# Membrane lipids of wild-type Arabidopsis thaliana seeds detected by negative-mode LC-MS

Wild-type Arabidopsis thaliana seeds were ground under liquid nitrogen and analysed by reversed-phase liquid chromatography with quadrupole time-of-flight mass spectrometry in negative ionization mode. This mode favours anionic lipids such as phosphatidylglycerol and also detects phosphatidylethanolamine as deprotonated ions. The seeds were the control group in a comparison with transgenic lines.

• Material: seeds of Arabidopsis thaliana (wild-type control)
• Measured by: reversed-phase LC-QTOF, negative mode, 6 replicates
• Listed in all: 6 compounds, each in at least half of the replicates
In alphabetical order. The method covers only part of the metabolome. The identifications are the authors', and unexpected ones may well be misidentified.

PE 34:1; PE 34:2; PE 34:3; PE 36:2; PE 36:3; PG 34:2.

The named lipids are phosphatidylethanolamines with 34 or 36 acyl carbons, together with one phosphatidylglycerol, which are common membrane lipids of plant cells. The varying numbers of double bonds are consistent with the 18:2 and 18:3 fatty acids abundant in Arabidopsis.